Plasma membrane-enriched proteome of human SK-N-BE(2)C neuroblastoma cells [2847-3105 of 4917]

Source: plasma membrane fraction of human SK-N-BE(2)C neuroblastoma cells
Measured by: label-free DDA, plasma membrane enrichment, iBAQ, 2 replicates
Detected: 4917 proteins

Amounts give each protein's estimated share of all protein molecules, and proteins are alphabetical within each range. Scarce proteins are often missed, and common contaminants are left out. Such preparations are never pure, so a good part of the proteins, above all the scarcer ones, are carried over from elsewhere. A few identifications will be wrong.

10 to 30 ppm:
gene,annotated in
ABCF2,
ADIPOR1,cell membrane
C2CD2L,endoplasmic reticulum and cell membrane
CCDC85C,cell junction and tight junction
CTDSP2,nucleus
DESI2,cytoplasm
DNAJB1,cytoplasm and nucleus
EPB41L3,cytoplasm and cytoskeleton
FRMD5,membrane and cell junction
GNL3,nucleus and nucleolus
LUC7L,
MCAM,membrane
MGMT,nucleus
MRPS27,cytoplasm and mitochondrion
P3H1,endoplasmic reticulum and secreted
P4HTM,endoplasmic reticulum
PABPN1,nucleus and cytoplasm
PDZD8,endoplasmic reticulum
PEA15,cytoplasm
PTPRU,cell junction and cell membrane
RBX1,cytoplasm and nucleus
SELENOS,endoplasmic reticulum and cytoplasm
SLC35F1,cytoplasmic vesicle and secretory vesicle
TBC1D15,cytoplasm
UBTF,nucleus and nucleolus
VPS37B,late endosome membrane

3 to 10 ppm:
symbol,annotated in
ABCG1,endoplasmic reticulum and Golgi
ABHD17A,cell membrane and endosome membrane
ABLIM1,cytoplasm and cytoskeleton
ACBD5,peroxisome
ACIN1,nucleus and nucleoplasm
ADAM17,cell membrane
ADAM23,cell membrane and secreted
ADRM1,cytoplasm and nucleus
AGFG1,nucleus and cytoplasmic vesicle
ALG6,endoplasmic reticulum
ALK,cell membrane
ANXA11,cytoplasm and melanosome
ARFGAP2,cytoplasm and Golgi
ARFGEF2,cytoplasm and membrane
ARSA,endoplasmic reticulum and lysosome
ARV1,endoplasmic reticulum
ATG4B,cytoplasm and cytosol
ATP2B2,cell membrane and synapse
ATRN,cell membrane and secreted
B3GALNT2,Golgi and endoplasmic reticulum
B4GALT3,Golgi
B9D2,cytoplasm and cytoskeleton
BAIAP2,cytoplasm and membrane
C12orf57,cytoplasm
CCDC137,chromosome
CD248,membrane
CDKN2AIPNL,
CELSR2,cell membrane
CEP290,cytoplasm and cytoskeleton
CHMP7,cytoplasm and nucleus
CHRNA3,synaptic cell membrane and cell membrane
CHSY1,Golgi and secreted
CHTOP,nucleus and nucleolus
CIP2A,cytoplasm and chromosome
CLNS1A,cytoplasm and cytosol
CMSS1,
CNOT1,cytoplasm and p-body
CNOT11,cytoplasm and nucleus
CNOT3,cytoplasm and nucleus
COMMD4,cytoplasm and nucleus
COMMD8,cytoplasm and nucleus
COQ9,mitochondrion
CORO1A,cytoplasm and cytoskeleton
CPNE7,cytoplasm and nucleus
CRH,secreted
CRIM1,secreted and cell membrane
CSGALNACT2,Golgi
CYTH3/CYTH2,cytoplasm and cytosol
DCTN4,cytoplasm and cytoskeleton
DDB1,cytoplasm and nucleus
DHRS7B,endoplasmic reticulum
DIMT1,nucleus and nucleoplasm
DNPEP,cytoplasm
DOLK,endoplasmic reticulum
DPAGT1,endoplasmic reticulum
DTNA,cytoplasm and synapse
DYNC1LI1,cytoplasm and chromosome
EDEM3,endoplasmic reticulum
EEA1,cytoplasm and early endosome membrane
EIF2A,
ENDOD1,secreted
EXOC1,midbody and midbody ring
EXOC2,midbody and midbody ring
EXOC3,cytoplasm and perinuclear region
FAM8A1,membrane
FAM98B,nucleus and cytoplasm
FBXO7,cytoplasm and nucleus
FKRP,Golgi and secreted
FRS2,endomembrane system
FTSJ3,nucleus and nucleolus
FZD3,membrane and cell membrane
GAK,cytoplasm and perinuclear region
GALC,lysosome
GALNT1,Golgi and secreted
GCLM,
GFM1,mitochondrion
GGA2,Golgi and endosome membrane
GLOD4,mitochondrion
GLYR1,nucleus and chromosome
GORAB,cytoplasm and Golgi
GPAM,mitochondrion
GRN,secreted and lysosome
GSTK1,peroxisome
GSTO1,cytoplasm and cytosol
GTF3C2,nucleus
GTF3C4,nucleus
GUCY1B1,cytoplasm
GYS1,
HGSNAT,lysosome
HINT2,mitochondrion
HLA-C,cell membrane and endoplasmic reticulum
HNRNPUL2,nucleus
HYAL2,cell membrane
HYCC2,cytoplasm and cytosol
IFT25,cell projection and cilium
IGFBPL1,secreted
IGLON5,secreted
ILKAP,cytoplasm
INF2,cytoplasm and perinuclear region
ITGB1BP1,nucleus and cytoplasm
JPT2,cytoplasm and nucleus
KCNAB2,cytoplasm and membrane
KHSRP,nucleus and cytoplasm
LIG3,mitochondrion and nucleus
MACO1,nucleus and cell projection
MAP4,cytoplasm and cytoskeleton
MAP4K4,cytoplasm
MAPRE2,cytoplasm and cytoskeleton
MCM4,nucleus and chromosome
MCM7,nucleus and chromosome
METTL9,endoplasmic reticulum and mitochondrion
MFAP3,cell membrane
MOB1A/MOB1B,
MPDZ,cell membrane and apical cell membrane
MPP1,cell membrane and cell projection
MRPS28,mitochondrion
MRPS34,mitochondrion
MRPS9,mitochondrion
MTFR1,mitochondrion
MYG1,nucleus and nucleoplasm
NCAM2,cell membrane
NCAPH,nucleus and cytoplasm
NCDN,cytoplasm and cytosol
NDFIP2,endosome membrane and Golgi
NDUFB7,mitochondrion
NETO2,membrane
NOLC1,nucleus and nucleolus
NOP9,
NRP2,membrane and secreted
NSFL1C,nucleus and Golgi
NUDT1,cytoplasm and cytosol
NUP160,nucleus and nuclear pore complex
NUP43,chromosome and centromere
NUS1,endoplasmic reticulum
OAS3,cytoplasm and nucleus
OPRD1,cell membrane
PAIP1,cytoplasm
PC,mitochondrion
PEX11B,peroxisome
PEX14,peroxisome
PHOX2A,nucleus
PI4K2B,cytoplasm and cytosol
PIGA,endoplasmic reticulum
PIGG,endoplasmic reticulum
PIK3IP1,cell membrane
PIP4K2C,endoplasmic reticulum and cytoplasm
PLD6,mitochondrion and Golgi
PLXNA3,cell membrane
POLDIP2,mitochondrion and nucleus
POLR1C,nucleus and nucleolus
POLR2E,nucleus and nucleolus
POLR2I,nucleus and nucleolus
POP1,nucleus and nucleolus
PPA2,mitochondrion
PPP1R18,cytoplasm and cytoskeleton
PPP5C,nucleus and cytoplasm
PPP6C,mitochondrion and cytoplasm
PPP6R3,cytoplasm and nucleus
PREP,cytoplasm
PRKACB,cytoplasm and cell membrane
PRKD3,cytoplasm and membrane
PRR7,cell membrane and postsynaptic cell membrane
PSENEN,endoplasmic reticulum and Golgi
PSMD12,
PSMG1,cytoplasm and endoplasmic reticulum
PTBP3,
PTPA,cytoplasm and nucleus
PTRHD1,
RAB3GAP1,cytoplasm and endoplasmic reticulum
RAD23A,nucleus
RANBP2,nucleus and nuclear pore complex
RBM42,nucleus and cytoplasm
RFT1,endoplasmic reticulum
RIDA,cytoplasm and nucleus
RRP1,nucleus and nucleolus
SCD5,endoplasmic reticulum
SEC23IP,cytoplasmic vesicle and copii-coated vesicle membrane
SEC61A2,endoplasmic reticulum
SEC62,endoplasmic reticulum
SERINC3,cell membrane and Golgi
SF1,nucleus
SF3A3,nucleus
SF3B5,nucleus
SLC25A33,mitochondrion
SLC25A46,mitochondrion
SLC27A6,cell membrane and sarcolemma
SLC8A1,cell membrane
SMAP,
SMARCA5,nucleus and chromosome
SMARCE1,nucleus
SMC3,nucleus and chromosome
SMPD3,Golgi and cell membrane
SNRNP40,nucleus
SNRNP70,nucleus and nucleoplasm
SNX11,cell membrane and endosome
SPRED2,cell membrane and cytoplasmic vesicle
SRP68,cytoplasm and nucleus
ST7,membrane
STK26,cytoplasm and Golgi
STRN,cytoplasm and membrane
STRN3,cytoplasm and membrane
STXBP2,
SVOP,cytoplasmic vesicle and secretory vesicle
TACO1,mitochondrion
TAMM41,mitochondrion
TBC1D10B,cytoplasm and cell membrane
TBC1D31,cytoplasm and cytoskeleton
TELO2,cytoplasm and membrane
TIMM21,mitochondrion
TK1,cytoplasm
TMEM147,endoplasmic reticulum and nucleus
TMEM175,endosome membrane and lysosome
TMEM179B,membrane
TMIGD2,cell membrane
TOP2A,cytoplasm and nucleus
TOR3A,cytoplasm and endoplasmic reticulum
TRAPPC5,Golgi and endoplasmic reticulum
TRIM25,cytoplasm and stress granule
TRMT10C,mitochondrion
UBA2,cytoplasm and nucleus
UBE2Q1,nucleus and cell projection
UBXN8,endoplasmic reticulum
UCK2,
UTP3,nucleus and nucleolus
UTP4,nucleus and nucleolus
WDR6,cytoplasm
WDR75,nucleus and nucleolus
YRDC,cytoplasm and mitochondrion
YTHDF2,cytoplasm and cytosol
ZBTB12,nucleus
ZC3H15,cytoplasm and nucleus
ZDHHC17,Golgi and cytoplasmic vesicle membrane
ZYX,cytoplasm and cytoskeleton